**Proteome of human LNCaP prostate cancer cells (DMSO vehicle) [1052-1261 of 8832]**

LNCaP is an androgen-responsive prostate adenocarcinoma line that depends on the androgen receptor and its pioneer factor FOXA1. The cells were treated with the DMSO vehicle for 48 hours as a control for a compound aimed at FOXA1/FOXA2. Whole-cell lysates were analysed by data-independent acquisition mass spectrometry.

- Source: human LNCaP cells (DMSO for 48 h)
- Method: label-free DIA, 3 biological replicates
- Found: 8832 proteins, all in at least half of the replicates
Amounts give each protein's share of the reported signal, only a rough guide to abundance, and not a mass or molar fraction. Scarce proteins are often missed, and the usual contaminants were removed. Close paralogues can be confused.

| rank | gene | amount (%) |
| --- | --- | --- |
| 1052 | SPRYD4 | 0.022 |
| 1053 | COPS2 | 0.022 |
| 1054 | BZW1 | 0.022 |
| 1055 | CSNK1A1 | 0.022 |
| 1056 | TMCO1 | 0.022 |
| 1057 | TNPO1 | 0.022 |
| 1058 | UBE2M | 0.022 |
| 1059 | EWSR1 | 0.022 |
| 1060 | NUP155 | 0.022 |
| 1061 | SF1 | 0.022 |
| 1062 | DHRS7 | 0.022 |
| 1063 | MAT2B | 0.022 |
| 1064 | IFT27 | 0.022 |
| 1065 | SRSF11 | 0.022 |
| 1066 | KIF5B | 0.022 |
| 1067 | SEPTIN11 | 0.021 |
| 1068 | NAAA | 0.021 |
| 1069 | SNRPA1 | 0.021 |
| 1070 | HSPA14 | 0.021 |
| 1071 | STT3A | 0.021 |
| 1072 | ACOT13 | 0.021 |
| 1073 | GPS1 | 0.021 |
| 1074 | PITRM1 | 0.021 |
| 1075 | ATP1B3 | 0.021 |
| 1076 | TOP2B | 0.021 |
| 1077 | TRA2A | 0.021 |
| 1078 | USO1 | 0.021 |
| 1079 | MRPS18B | 0.021 |
| 1080 | DKC1 | 0.021 |
| 1081 | CTNNA2 | 0.021 |
| 1082 | OCIAD1 | 0.021 |
| 1083 | LIMCH1 | 0.021 |
| 1084 | NUMA1 | 0.021 |
| 1085 | PYCR2 | 0.021 |
| 1086 | GLMN | 0.021 |
| 1087 | SAFB2 | 0.021 |
| 1088 | UPF1 | 0.021 |
| 1089 | RAB18 | 0.021 |
| 1090 | GATD3 | 0.021 |
| 1091 | DDX27 | 0.021 |
| 1092 | BAIAP2 | 0.021 |
| 1093 | FARSA | 0.021 |
| 1094 | HDGF | 0.021 |
| 1095 | UTP15 | 0.021 |
| 1096 | COASY | 0.021 |
| 1097 | MRPS7 | 0.021 |
| 1098 | KPNA4 | 0.02 |
| 1099 | ARPC2 | 0.02 |
| 1100 | UNC45A | 0.02 |
| 1101 | SRSF10 | 0.02 |
| 1102 | GCA | 0.02 |
| 1103 | ACOT9 | 0.02 |
| 1104 | CSTF2 | 0.02 |
| 1105 | ABAT | 0.02 |
| 1106 | NDUFA2 | 0.02 |
| 1107 | LMAN2 | 0.02 |
| 1108 | MBNL1 | 0.02 |
| 1109 | XPOT | 0.02 |
| 1110 | EIF4H | 0.02 |
| 1111 | DNPH1 | 0.02 |
| 1112 | MRPL13 | 0.02 |
| 1113 | EFTUD2 | 0.02 |
| 1114 | MAT2A | 0.02 |
| 1115 | RTRAF | 0.02 |
| 1116 | ARF6 | 0.02 |
| 1117 | CDC5L | 0.02 |
| 1118 | OXA1L | 0.02 |
| 1119 | UQCRC1 | 0.02 |
| 1120 | SRSF3 | 0.02 |
| 1121 | VAPA | 0.02 |
| 1122 | HDHD5 | 0.02 |
| 1123 | CHD4 | 0.02 |
| 1124 | NIP7 | 0.02 |
| 1125 | PLCB4 | 0.02 |
| 1126 | EIF1AX | 0.02 |
| 1127 | FTH1 | 0.02 |
| 1128 | AACS | 0.02 |
| 1129 | PPOX | 0.02 |
| 1130 | LARS2 | 0.02 |
| 1131 | FAM120C | 0.02 |
| 1132 | CPSF6 | 0.02 |
| 1133 | ELOB | 0.02 |
| 1134 | PREB | 0.02 |
| 1135 | PREP | 0.02 |
| 1136 | NDUFA5 | 0.02 |
| 1137 | PCNP | 0.02 |
| 1138 | UROD | 0.02 |
| 1139 | EIF3H | 0.02 |
| 1140 | DCXR | 0.02 |
| 1141 | COX5B | 0.02 |
| 1142 | TIAL1 | 0.02 |
| 1143 | TIPRL | 0.02 |
| 1144 | PDE12 | 0.02 |
| 1145 | YIPF4 | 0.02 |
| 1146 | IMMT | 0.02 |
| 1147 | CAPZA2 | 0.02 |
| 1148 | TBL3 | 0.02 |
| 1149 | HSPA4L | 0.02 |
| 1150 | PDCD4 | 0.02 |
| 1151 | MRPS2 | 0.02 |
| 1152 | DNM1L | 0.02 |
| 1153 | TNPO3 | 0.019 |
| 1154 | GSS | 0.019 |
| 1155 | PURA | 0.019 |
| 1156 | AIDA | 0.019 |
| 1157 | THOC2 | 0.019 |
| 1158 | HEXA | 0.019 |
| 1159 | RECQL | 0.019 |
| 1160 | PLAA | 0.019 |
| 1161 | POLR2C | 0.019 |
| 1162 | RBBP5 | 0.019 |
| 1163 | PFDN6 | 0.019 |
| 1164 | PPID | 0.019 |
| 1165 | PDCD11 | 0.019 |
| 1166 | CTTN | 0.019 |
| 1167 | GNL2 | 0.019 |
| 1168 | MRPS16 | 0.019 |
| 1169 | SPR | 0.019 |
| 1170 | MAN2B1 | 0.019 |
| 1171 | PITPNB | 0.019 |
| 1172 | SLC1A5 | 0.019 |
| 1173 | EPB41L5 | 0.019 |
| 1174 | CPT2 | 0.019 |
| 1175 | NCDN | 0.019 |
| 1176 | JPT1 | 0.019 |
| 1177 | VPS29 | 0.019 |
| 1178 | NPC2 | 0.019 |
| 1179 | CDK5RAP3 | 0.019 |
| 1180 | PRPF6 | 0.019 |
| 1181 | DNM2 | 0.019 |
| 1182 | SNRPD1 | 0.019 |
| 1183 | WDR3 | 0.019 |
| 1184 | SNX3 | 0.019 |
| 1185 | EIF3I | 0.019 |
| 1186 | TPD52L2 | 0.019 |
| 1187 | NCAM2 | 0.019 |
| 1188 | PSPC1 | 0.019 |
| 1189 | FLII | 0.019 |
| 1190 | SGTA | 0.019 |
| 1191 | PGM2 | 0.019 |
| 1192 | TRA2B | 0.019 |
| 1193 | SYAP1 | 0.019 |
| 1194 | PFKP | 0.019 |
| 1195 | KRR1 | 0.019 |
| 1196 | AP2A2 | 0.019 |
| 1197 | SEC16A | 0.019 |
| 1198 | IDE | 0.019 |
| 1199 | GMPPA | 0.019 |
| 1200 | STK39 | 0.019 |
| 1201 | UBFD1 | 0.019 |
| 1202 | LAMTOR2 | 0.019 |
| 1203 | HDLBP | 0.019 |
| 1204 | PAFAH1B2 | 0.019 |
| 1205 | SRSF9 | 0.019 |
| 1206 | NADK2 | 0.019 |
| 1207 | ATPAF1 | 0.019 |
| 1208 | GFM1 | 0.019 |
| 1209 | MRPL45 | 0.019 |
| 1210 | GNS | 0.019 |
| 1211 | PBDC1 | 0.019 |
| 1212 | TIMM23 | 0.019 |
| 1213 | KRAS | 0.019 |
| 1214 | FDFT1 | 0.018 |
| 1215 | LRRFIP1 | 0.018 |
| 1216 | THEM6 | 0.018 |
| 1217 | NAPRT | 0.018 |
| 1218 | ADSS2 | 0.018 |
| 1219 | CPOX | 0.018 |
| 1220 | TLE3 | 0.018 |
| 1221 | ILVBL | 0.018 |
| 1222 | MRPS23 | 0.018 |
| 1223 | BUD31 | 0.018 |
| 1224 | VAT1 | 0.018 |
| 1225 | GMPPB | 0.018 |
| 1226 | DEGS1 | 0.018 |
| 1227 | LSM3 | 0.018 |
| 1228 | ETHE1 | 0.018 |
| 1229 | CKAP5 | 0.018 |
| 1230 | GTPBP10 | 0.018 |
| 1231 | RRBP1 | 0.018 |
| 1232 | UGP2 | 0.018 |
| 1233 | OVCA2 | 0.018 |
| 1234 | AGR2 | 0.018 |
| 1235 | TMEM126A | 0.018 |
| 1236 | SEC31A | 0.018 |
| 1237 | RMDN3 | 0.018 |
| 1238 | H2AZ1/H2AZ2 | 0.018 |
| 1239 | TPMT | 0.018 |
| 1240 | RER1 | 0.018 |
| 1241 | NLE1 | 0.018 |
| 1242 | PTPA | 0.018 |
| 1243 | EIF3K | 0.018 |
| 1244 | NPC1 | 0.018 |
| 1245 | LASP1 | 0.018 |
| 1246 | PDLIM5 | 0.018 |
| 1247 | LACTB2 | 0.018 |
| 1248 | HK2 | 0.018 |
| 1249 | AP1S1 | 0.018 |
| 1250 | SAMM50 | 0.018 |
| 1251 | DNAJA1 | 0.018 |
| 1252 | CHCHD2 | 0.018 |
| 1253 | HNRNPH3 | 0.018 |
| 1254 | EIF2B5 | 0.018 |
| 1255 | HCFC1 | 0.018 |
| 1256 | GRSF1 | 0.018 |
| 1257 | LRRC20 | 0.018 |
| 1258 | TICAM2 | 0.018 |
| 1259 | ACTR1A | 0.018 |
| 1260 | NOL9 | 0.018 |
| 1261 | TMED10 | 0.018 |